## Zinc finger protein 574 (ZNF574), Homo sapiens

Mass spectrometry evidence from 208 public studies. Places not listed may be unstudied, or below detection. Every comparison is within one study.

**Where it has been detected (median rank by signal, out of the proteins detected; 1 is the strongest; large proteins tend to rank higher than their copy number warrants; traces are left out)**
* OPM-2 cells	no. 320 of 8100 (1 study)
* LP-1 cells	no. 370 of 8100 (1 study)
* pancreatic cancer cells	no. 360 of 6300 (1 study)
* D283 Med cells	no. 1200 of 9600 (1 study)
* IMR-32 cells	no. 1000 of 3200 (1 study)
* TEX cells	no. 2100 of 6800 (1 study)
* NCI-H929 cells	no. 2700 of 8500 (1 study)
* CD34+ hematopoietic stem/progenitor cells	no. 2500 of 7000 (1 study)
* JJN-3 cells	no. 2900 of 8400 (1 study)
* Flp-In 293 cells	no. 2900 of 7700 (1 study)
* Merkel cell carcinoma xenograft tumor (Homo sapiens with Mus musculus)	no. 3500 of 11000 (1 study)
* iPSC-derived midbrain progenitor cells	no. 2800 of 6700 (1 study)
* SK-MEL-28 cells	no. 3500 of 11000 (1 study)
* AML blasts	no. 2400 of 5000 (1 study)
* BT-474 cells	no. 2700 of 6100 (3 studies, 2500 to 5800)
* MD55A3 cells	no. 3200 of 7700 (1 study)
* DKFZ-BT66 cells	no. 2900 of 5700 (1 study)
* skin tumor	no. 3100 of 6500 (1 study)
* Kasumi-1 cells	no. 3000 of 5900 (1 study)
* HaCaT cells (Homo sapiens with Human alphaherpesvirus 1)	no. 3200 of 6600 (1 study)
* LS180 cells	no. 4100 of 11000 (1 study)
* THP-1 cells	no. 3100 of 6100 (5 studies, 2400 to 4200)
* 1321N1 cells	no. 4100 of 11000 (1 study)
* A549 cells (Homo sapiens with Influenza A virus)	no. 3700 of 8800 (2 studies, 3700 to 3800)
* RS4;11 cells	no. 3000 of 5800 (1 study)
* BLM cells	no. 3500 of 7700 (1 study)
* NCI-H660 cells	no. 4000 of 9500 (1 study)
* glioblastoma cells	no. 3500 of 7200 (1 study)
* U937 cells	no. 3500 of 7300 (1 study)
* neural progenitor cells	no. 3500 of 6700 (2 studies, 3400 to 3500)
* peripheral blood leukemia cells	no. 3200 of 5500 (1 study)
* DKFZ-BT40 cells	no. 3200 of 5600 (1 study)
* pluripotent stem cells	no. 3300 of 5600 (1 study)
* K562 cells	no. 3700 of 7200 (12 studies, middle half 3200 to 4800)
* OV81.2 cells	no. 3700 of 7200 (1 study)
* MDA-MB-468 cells	no. 4000 of 8200 (2 studies, 3500 to 4400)
* SK-BR-3 cells	no. 3300 of 5700 (2 studies, 3000 to 3600)
* SNU-C5 cells (Homo sapiens with Escherichia coli)	no. 4200 of 9100 (1 study)
* PEO1 cells	no. 3500 of 6300 (1 study)
* KG-1a cells	no. 3400 of 6000 (1 study)
* SNU-C5 cells	no. 4000 of 8000 (1 study)
* RKO cells	no. 3600 of 6300 (2 studies, 3500 to 3600)
* JeKo-1 cells	no. 3300 of 5500 (1 study)
* ML-2 cells	no. 3500 of 5800 (1 study)
* MIA PaCa-2 cells	no. 4200 of 8600 (1 study)
* T47D cells	no. 3400 of 5600 (1 study)
* hESC-derived organoids	no. 3900 of 7200 (1 study)
* A549 cells (Homo sapiens with Influenza B virus)	no. 3400 of 5300 (1 study)
* T-ALL cells	no. 4000 of 7500 (1 study)
* cervical squamous cell carcinoma cells	no. 3700 of 6300 (1 study)
* neurons	no. 3500 of 5800 (1 study)
* HCT116 cells	no. 4100 of 7800 (9 studies, middle half 3600 to 4500)
* embryoid bodies	no. 4500 of 9500 (1 study)
* U-87 MG cells	no. 4000 of 7400 (1 study)
* MDA-MB-231-LM2 cells	no. 3500 of 5600 (1 study)
* naive T cells	no. 3500 of 5400 (1 study)
* cancer cell lines	no. 4000 of 7300 (1 study)
* UM-UC-3 cells	no. 3400 of 5200 (1 study)
* SEM cells	no. 4300 of 8100 (1 study)
* Huh7 cells	no. 4700 of 9800 (3 studies, 4600 to 4800)
* iPSC-derived cardiac cells	no. 3900 of 6800 (1 study)
* telencephalic organoids	no. 3700 of 5900 (1 study)
* MV4-11 cells	no. 4100 of 7400 (3 studies, 3800 to 5700)
* UT-7 cells	no. 3700 of 5900 (1 study)
* PLB-985 cells	no. 3700 of 5900 (1 study)
* OV231 cells	no. 4100 of 7200 (1 study)
* A549 cells	no. 4200 of 7800 (6 studies, 3500 to 6400)
* SUM159PT cells	no. 3700 of 6000 (2 studies, 3400 to 4000)
* lentoid bodies	no. 4500 of 8700 (1 study)
* HL-60 cells	no. 3600 of 5500 (4 studies, 2300 to 3900)
* double-positive cells	no. 3700 of 5800 (1 study)
* MOLM-13 cells	no. 3700 of 5800 (3 studies, 1800 to 6200)
* colon cancer cells	no. 3800 of 6100 (1 study)
* MM.1S cells	no. 4300 of 7600 (2 studies, 4100 to 4400)
* induced pluripotent stem cells	no. 4400 of 8000 (9 studies, middle half 4100 to 4700)
* HaCaT cells	no. 4300 of 7500 (2 studies, 3500 to 5000)
* MOLT-4 cells	no. 3700 of 5600 (2 studies, 3400 to 4000)
* MCF10A cells	no. 3700 of 5600 (1 study)
* RC-K8 cells	no. 4400 of 7800 (1 study)
* TIG-3 cells	no. 4000 of 6700 (1 study)
* peripheral blood AML blasts	no. 3700 of 5500 (1 study)
* SW620 cells	no. 4000 of 6500 (1 study)
* HEL92.1.7 cells	no. 3800 of 5800 (1 study)
* HPAC cells	no. 3900 of 6100 (1 study)
* EOL-1 cells	no. 3800 of 5900 (1 study)
* MEG-01 cells	no. 4300 of 7400 (1 study)
* SET-2 cells	no. 3900 of 5900 (1 study)
* HEK293T cells	no. 4400 of 7500 (12 studies, middle half 3800 to 5000)
* SK-MEL-147 cells	no. 4600 of 8000 (1 study)
* LPS141 cells	no. 4600 of 8200 (1 study)
* HT-1080 cells	no. 4800 of 8900 (1 study)
* MM6 cells	no. 4000 of 5900 (1 study)
* ME-1 cells	no. 3900 of 5800 (1 study)
* OCI-Ly1 cells	no. 4600 of 7900 (1 study)
* umbilical vein endothelial cells	no. 4200 of 6500 (1 study)
* A431 cells	no. 4700 of 8000 (2 studies, 4300 to 5000)
* MDA-MB-231 cells	no. 4500 of 7300 (6 studies, 3200 to 5800)
* GAMG cells	no. 4500 of 7400 (1 study)
* OVCAR-3 cells	no. 4900 of 8700 (2 studies, 3700 to 6100)
* medulloblastoma	no. 4800 of 8200 (1 study)
* Mono-Mac-6 cells	no. 4100 of 6000 (1 study)
* HEK293 cells	no. 4800 of 8200 (7 studies, 4000 to 5800)
* medulloblastoma tumor	no. 4800 of 8300 (1 study)
* iPSC-derived neural cells	no. 4900 of 8300 (1 study)
* iPSC-derived cardiomyocytes	no. 5600 of 11000 (1 study)
* mesenchymal stem cells	no. 4700 of 7500 (1 study)
* HAP1 cells	no. 4800 of 8100 (2 studies, 3800 to 5900)
* VCaP cells	no. 4500 of 7100 (1 study)
* MCF-7 cells	no. 4800 of 7900 (8 studies, middle half 4500 to 5300)
* GP2d cells	no. 4400 of 6700 (1 study)
* Calu-3 cells	no. 4700 of 7400 (1 study)
* Jurkat cells	no. 4800 of 7600 (6 studies, 4600 to 6200)
* lymphoma cell lines	no. 5300 of 9100 (1 study)
* Caco-2 cells (Homo sapiens with Severe acute respiratory syndrome coronavirus 2)	no. 4800 of 7400 (1 study)
* embryonic stem cells	no. 5200 of 9000 (3 studies, 4500 to 5800)
* HepG2 cells	no. 4900 of 7800 (3 studies, 4600 to 6500)
* Huh7 cells (Homo sapiens with Severe acute respiratory syndrome coronavirus 2)	no. 4800 of 7600 (1 study)
* Caco-2 cells	no. 4800 of 7400 (1 study)
* KM12 cells	no. 4600 of 6700 (1 study)
* BT-549 cells	no. 4700 of 7000 (1 study)
* mobilized peripheral blood CD34+ cells	no. 5200 of 8300 (1 study)
* A2780 cells	no. 4900 of 7300 (1 study)
* urothelial cells (Homo sapiens with BK polyomavirus)	no. 5000 of 7500 (1 study)
* LS1034 cells	no. 5100 of 7900 (1 study)
* KBM-7 cells	no. 5000 of 7500 (1 study)
* trophectoderm-like cells	no. 5400 of 8600 (1 study)
* Calu-3 cells (Homo sapiens with Severe acute respiratory syndrome coronavirus 2)	no. 5000 of 7400 (1 study)
* cerebral organoids	no. 5000 of 7500 (3 studies, 4100 to 5200)
* 293T cells (Homo sapiens with Severe acute respiratory syndrome coronavirus 2)	no. 5100 of 7600 (1 study)
* PSN1 cells	no. 5500 of 8900 (1 study)
* 293T cells	no. 5100 of 7600 (1 study)
* U2OS cells	no. 5300 of 8100 (4 studies, 2600 to 6700)
* urothelial cells	no. 5100 of 7500 (1 study)
* giant cell tumor of bone cells	no. 4900 of 7000 (1 study)
* foreskin fibroblasts	no. 5500 of 9000 (1 study)
* 1BR3-hTERT cells	no. 5100 of 7400 (1 study)
* SW480 cells	no. 5600 of 8800 (2 studies, 5100 to 6100)
* prostate cancer cells	no. 5800 of 9600 (1 study)
* PC-3 cells	no. 5400 of 8300 (2 studies, 5100 to 5700)
* SK-MEL-2 cells	no. 5400 of 8000 (1 study)
* SW1463 cells	no. 5600 of 8600 (1 study)
* SH-SY5Y cells	no. 5800 of 9400 (4 studies, 5200 to 6400)
* induced neurons	no. 5300 of 7600 (3 studies, 4500 to 6300)
* NALM-6 cells	no. 5500 of 8100 (1 study)
* HEK293 Flp-In cells	no. 5600 of 8400 (1 study)
* HFFF-TERT fibroblasts (Homo sapiens with Human betaherpesvirus 5)	no. 5400 of 7800 (1 study)
* NCI-H2030 cells	no. 5500 of 7900 (1 study)
* LNCaP cells	no. 6000 of 8800 (1 study)
* HT-29 cells	no. 6200 of 9400 (2 studies, 6100 to 6300)
* T-REx-293 cells	no. 6200 of 8900 (1 study)

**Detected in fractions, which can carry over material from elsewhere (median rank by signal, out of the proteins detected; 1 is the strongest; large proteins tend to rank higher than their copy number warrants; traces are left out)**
* foreskin fibroblasts, nucleus	no. 570 of 4500 (1 study)
* H1299 cells, nuclear inclusions	no. 890 of 3300 (1 study)

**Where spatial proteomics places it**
* nucleus	U2OS cells, NCI-H1568 cells, NCI-H1975 cells, NCI-H2009 cells, NCI-H727 cells, Flp-In 293 cells, HEK293 cells, SGBS preadipocytes, CFBE41o- cells
* high-density nucleosol, including ribosome	HCC827 cells, MCF7 cells, NCI-H322 cells, U251 cells

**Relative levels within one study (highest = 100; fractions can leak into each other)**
* REH cells cell surface 100, RS4;11 cells cell surface 84, EBV B lymphoblastoid cells cell surface 41, BEL-1 cells cell surface 41
* RS4;11 cells 100, Kasumi-1 cells 100, ML-2 cells 79, KG-1a cells 76, down to SKM-1 cells 20
* BLM cells 100, K562 cells 83, MCF7 cells 58, LPS141 cells 57, down to NCI-H1975 cells 20

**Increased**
* NS1 G184R vs NS1 G184 virus (S103/I106 background), in human A549 cells: 2.8× (n=6)
* NS1 G184R vs NS1 G184 virus (F103/M106 background), in human A549 cells: 8.1× (n=6)
* NS1 G184R vs NS1 G184 virus (dsRNA-binding mutant, F103/M106 background), in human A549 cells: 11× (n=6)
* hypoxia (1% O2, 1 week) vs normoxia (21% O2), in human HEK293 wild-type cells: 2.4× (n=3)
* MLN4924 vs DMSO in complete medium, in human HEK293T cells: 1.5× (n=4)
* cysteine-free vs cysteine-containing medium, LRRC58 siRNA, in human HEK293T cells: 1.6× (n=3)
* 25 µM mitragynine (24 h) vs DMSO vehicle, in human HT-29 colorectal adenocarcinoma cells: 1.5× (n=5)
* 50 µM mitragynine (24 h) vs DMSO vehicle, in human HT-29 colorectal adenocarcinoma cells: 1.7× (n=5)
* MERS-CoV infection (24 h) vs mock, in human Huh7 hepatoma cells: 1.5× (n=3)
* day 4 vs day 0 of neuronal differentiation, in H9 human embryonic stem cells differentiating into induced neurons by NGN2 induction: 1.3× (n=2)
* day 6 vs day 0 of neuronal differentiation, in H9 human embryonic stem cells differentiating into induced neurons by NGN2 induction: 1.4× (n=2)
* day 8 vs day 0 of neuronal differentiation, in H9 human embryonic stem cells differentiating into induced neurons by NGN2 induction: 1.7× (n=2)
* day 10 vs day 0 of neuronal differentiation, in H9 human embryonic stem cells differentiating into induced neurons by NGN2 induction: 1.5× (n=2)
* day 12 vs day 0 of neuronal differentiation, in H9 human embryonic stem cells differentiating into induced neurons by NGN2 induction: 1.6× (n=2)
* large cell neuroendocrine carcinoma vs adenocarcinoma, in early-stage non-small cell lung cancer tumours: 1.4× (n=10)
* 5 uM brequinar (24 h) vs DMSO, in human PaTu-8988T pancreatic cancer cells: 1.5× (n=3)
* 500 nM decitabine vs untreated, in human SKOV3-IP1 ovarian cancer cells: 1.7× (n=3)
* olaparib vs DMSO, both ARH3 knockout with 90 min H2O2, in chromatin fraction of human U2OS ARH3 knockout cells: 1.6× (n=4)

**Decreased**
* 6 Gy irradiation (48 h) vs untreated, in PBRM1 knockout cells, in human 1BR3-hTERT immortalized fibroblasts: 1.6× (n=2)
* PR8 virus with NS1 F103/M106 infection vs mock, in human A549 cells: 2.2× (n=6)
* bleomycin (60 ug/mL, 72 h) vs DMSO control, in human A549 lung adenocarcinoma cells: 1.7× (n=5)
* EBV infection (4 days) vs uninfected, in primary B cells isolated from human peripheral blood and cultured: 1.9× (n=3)
* EBV infection (7 days) vs uninfected, in primary B cells isolated from human peripheral blood and cultured: 1.9× (n=3)
* EBV infection (14 days) vs uninfected, in primary B cells isolated from human peripheral blood and cultured: 2.2× (n=3)
* EBV infection (28 days) vs uninfected, in primary B cells isolated from human peripheral blood and cultured: 2.3× (n=3)
* cortical organoids (BrainPhys medium) vs undifferentiated iPSCs, in 10-week cortical organoids differentiated from human induced pluripotent stem cells vs human induced pluripotent stem cells (UCLiOO017-A-1 line): 2.6× (n=3)
* 5 µM FRB44 vs untreated, in patient-derived GNS166 glioma stem cells cultured as adherent neural stem cell cultures: 2.7× (n=4)
* 5 µM FRB56 vs untreated, in patient-derived GNS166 glioma stem cells cultured as adherent neural stem cell cultures: 1.8× (n=4)
* cPDS vs untreated, in human HEK293T cells: 1.9× (n=5)
* replicative senescent vs proliferative, both ATP-supplemented, in NP-40-insoluble fraction of human IMR90 lung fibroblasts: 1.6× (n=4)
* replicative senescent vs proliferative, in total lysate of human IMR90 lung fibroblasts: 1.6× (n=4)
* Inflachromene (5 days) vs untreated, in proliferative early-passage human IMR90 lung fibroblasts: 1.9× (n=3)
* induced hepatocytes vs iPSCs, both control, in induced hepatocytes differentiated from human iPSCs in culture vs human induced pluripotent stem cells: 3.9× (n=5)
* day 17 of differentiation vs day 0, in human induced pluripotent stem cells differentiated into keratinocytes in culture: 1.7× (n=5)
* day 10 of neuronal differentiation vs undifferentiated iPSCs, in human KOLF2.1J iPSCs differentiated into neurons in culture: 1.5× (n=5)
* day 14 of neuronal differentiation vs undifferentiated iPSCs, in human KOLF2.1J iPSCs differentiated into neurons in culture: 2.2× (n=5)
* day 21 of neuronal differentiation vs undifferentiated iPSCs, in human KOLF2.1J iPSCs differentiated into neurons in culture: 2.2× (n=5)
* day 28 of neuronal differentiation vs undifferentiated iPSCs, in human KOLF2.1J iPSCs differentiated into neurons in culture: 2.8× (n=5)
* day 7 of differentiation vs day 0 iPSCs, in human Ff-I01 iPSCs differentiated into hepatocyte-like cells in 2D culture: 1.9× (n=3)
* day 9 of differentiation vs day 0 iPSCs, in human Ff-I01 iPSCs differentiated into hepatocyte-like cells in 2D culture: 2× (n=3)
* day 11 of differentiation vs day 0 iPSCs, in human Ff-I01 iPSCs differentiated into hepatocyte-like cells in 2D culture: 1.8× (n=3)
* day 13 of differentiation vs day 0 iPSCs, in human Ff-I01 iPSCs differentiated into hepatocyte-like cells in 2D culture: 2.6× (n=3); this study has 2 more such comparisons
* palbociclib (7 days) vs DMSO, in serum-containing medium, in human MDA-MB-231 breast cancer cells: 2.2× (n=2)
* palbociclib (7 days) vs DMSO, serum-free medium for the last 24 h, in human MDA-MB-231 breast cancer cells: 1.9× (n=3)
* radioresistant vs parental (radiosensitive), in human MDA-MB-231 triple-negative breast cancer cells: 2.9× (n=3)
* day 8 vs day 0 of neuronal induction, 2D culture, in human ReNcell neural stem cells differentiated into neurons: 1.5× (n=2)
* day 18 vs day 0 of neuronal induction, 2D culture, in human ReNcell neural stem cells differentiated into neurons: 1.6× (n=2)
* 10-fold excess cysteine vs complete medium (24 h), in human SKBR3 cells: 2.4× (n=3)
* MVA infection (12 h) vs mock-infected (12 h), in PMA-differentiated human THP-1 macrophages: 1.5× (n=2)
* MVA infection with cytosine arabinoside (12 h) vs mock-infected (12 h), in PMA-differentiated human THP-1 macrophages: 1.5× (n=2)
* PMA-differentiated M0 macrophages vs undifferentiated THP-1 monocytes, in PMA-differentiated human THP-1 macrophages vs human THP-1 cells: 3.8× (n=3)

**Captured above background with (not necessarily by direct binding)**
* EZH2 pull-down vs IgG control, in anti-EZH2 pull-downs from human DIPG007 diffuse midline glioma cells vs anti-IgG control pull-downs from human DIPG007 diffuse midline glioma cells: 3.4× (n=3)
* guanidine-extracted ECM-enriched fraction vs tissue lysis buffer soluble fraction, in engineered vascular tissues (fibrin-based 3D hydrogels) from primary human aortic smooth muscle cells, deglycosylated: 10× (n=7)
* wild-type GCase pull-down vs empty vector control, in anti-FLAG pull-downs from human Flp-In T-REx HEK293 cells inducibly expressing V5-FLAG-tagged GCase or empty vector: 3.6× (n=2)
* L444P GCase pull-down vs empty vector control, in anti-FLAG pull-downs from human Flp-In T-REx HEK293 cells inducibly expressing V5-FLAG-tagged GCase or empty vector: 3.9× (n=2)
* BirA*Flag-tLT330 pull-down vs BirA*Flag alone, in streptavidin pull-downs from human HEK293 cells: 3× (n=3)
* BirA*-PHF21A pull-down vs BirA*-NLS, in streptavidin pull-downs from human HEK293T cells transiently expressing BirA* fusion proteins: quantified only in PHF21A bait (n=3)
* ZBTB11-GFP pull-down vs GFP alone, in anti-GFP chromatin pull-downs from human HEK293T cells with doxycycline-induced GFP-tagged protein: quantified only in ZBTB11-GFP (n=2)
* GFP-ZNF574 pull-down vs GFP alone, in anti-GFP pull-downs from human HEK293T cells: quantified only in ZNF574-GFP (n=3)
* MYB ChIP vs IgG ChIP, both DMSO-treated, in ChIP pull-downs of crosslinked chromatin from human Jurkat cells: 12× (n=4)
* StcE E447D pull-down vs unenriched lysate, in StcE E447D mucin pull-downs from human K562 leukemia cell lysate vs human K562 leukemia cell lysate: 8.2× (n=3)
* wild-type promoter bait vs mutated promoter bait, in DNA-bait pull-downs from extracts of human acute leukemia cells: quantified only in promoter wild-type (n=4)
* His6-Max pull-down vs His6-GFP control pull-down, in His6-tagged bait pull-downs on m-IMAC columns from human MCF-7 cell lysate: 3.5× (n=3, technical repeats)
* poly(I:C) vs poly(C), in nucleic acid affinity pull-downs from lysates of human THP-1 cells: 7.4× (n=4)
* TurboID-Δ133p53α pull-down vs TurboID alone, in streptavidin pull-downs from human U2OS Flp-In T-REx cells expressing TurboID fusions, induced with tetracycline for 24 h: quantified only in Δ133p53α (n=3)
* TurboID-Δ133p53β pull-down vs TurboID alone, in streptavidin pull-downs from human U2OS Flp-In T-REx cells expressing TurboID fusions, induced with tetracycline for 24 h: quantified only in Δ133p53β (n=3)

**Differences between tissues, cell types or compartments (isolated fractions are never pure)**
* nucleus vs cytosol, resting cells, in Homo sapiens CD4+ T cells: 2.5× higher (n=3)
* nuclear vs cytoplasmic fraction, mock-infected, in Homo sapiens foreskin fibroblasts: quantified only in Nucleus mock (n=3)
* nuclear fraction vs cytoplasmic fraction, in Homo sapiens HEK293F cells: 6.3× higher (n=4)
* nucleus vs cytosol, in human neural stem cells: 1.6× lower (n=4)
* RS4;11 B-ALL cells vs EBV B lymphoblastoid cells, in Homo sapiens cell surface: 2× higher (n=3)

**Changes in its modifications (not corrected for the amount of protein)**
* S113 phosphorylation (Q6ZN55): 30 min anti-IgM stimulation vs unstimulated, both with DMSO solvent, in human BL-2 Burkitt lymphoma cells: 1.3× higher (n=2)
* S113 phosphorylation (Q6ZN55): 10% serum (10 min) vs untreated, in human DLD-1 cells: 2.3× higher (n=4)
* S164 phosphorylation (Q6ZN55): 10% serum (10 min) vs untreated, in human cardiac myocytes (HCM) in culture: 3.2× higher (n=4)
* S164 phosphorylation (Q6ZN55): Salmonella infection (2 h) vs uninfected, in human HCT116 cells: 2.1× lower (n=3)
* S164 phosphorylation (Q6ZN55): Salmonella infection for 2 h vs 30 min, in human HCT116 cells: 1.7× lower (n=3)
* S164 phosphorylation (Q6ZN55): MRTX1257 (24 h) vs DMSO, in human MIA PaCa-2 pancreatic cancer cells: 1.3× lower (n=4)
* S164 phosphorylation (Q6ZN55): DYRK1B-SFB overexpression (doxycycline, 36 h) vs DYRK1B control line, in human RPE1 epithelial cells: 1.5× lower (n=2)
* S164 phosphorylation (Q6ZN55): DYRK1A(WT)-SFB overexpression vs parental, in human RPE-1 retinal pigment epithelial cells: 3.1× lower (n=4)
* S164 phosphorylation (Q6ZN55): kinase-dead DYRK1A(K188R)-SFB vs wild-type DYRK1A-SFB overexpression, in human RPE-1 retinal pigment epithelial cells: 3.4× higher (n=4)
* S298 phosphorylation (Q6ZN55): 10% serum (10 min) vs untreated, in human ML-1 cells: 1.6× lower (n=4)
* S717 and/or S728 phosphorylation (Q6ZN55): cisplatin for 24 h vs untreated, V5 control cells, in human OVCAR5 ovarian cancer cells: quantified only in V5 cisplatin 24h (n=4)
* S717 and/or S728 phosphorylation (Q6ZN55): cisplatin for 24 h vs untreated, V5-CT45 cells, in human OVCAR5 ovarian cancer cells: quantified only in CT45 cisplatin 24h (n=4)
* S728 phosphorylation (Q6ZN55): 10% serum (10 min) vs untreated, in human DLD-1 cells: 2.4× lower (n=4)
* T152 phosphorylation (Q6ZN55): 30 min anti-IgM stimulation vs unstimulated, both with DMSO solvent, in human BL-2 Burkitt lymphoma cells: 1.3× lower (n=2)
* T152 phosphorylation (Q6ZN55): MRTX1257 (24 h) vs DMSO, in human NCI-H358 lung cancer cells: 2.3× lower (n=4)
* T152 phosphorylation (Q6ZN55): MRTX1257 (24 h) vs DMSO, in human MIA PaCa-2 pancreatic cancer cells: 1.9× lower (n=4)
* T152 phosphorylation (Q6ZN55): 8 days vs 0 min of differentiation, in human pluripotent stem cells differentiating into cerebral organoids: 1.5× lower (n=4)
* T152 phosphorylation (Q6ZN55): MRTX1257 (24 h) vs DMSO, in human SW837 colorectal cancer cells: 1.6× lower (n=4)
* T518 phosphorylation (Q6ZN55): 30 min anti-IgM stimulation vs unstimulated, both with DMSO solvent, in human BL-2 Burkitt lymphoma cells: 3.2× lower (n=2)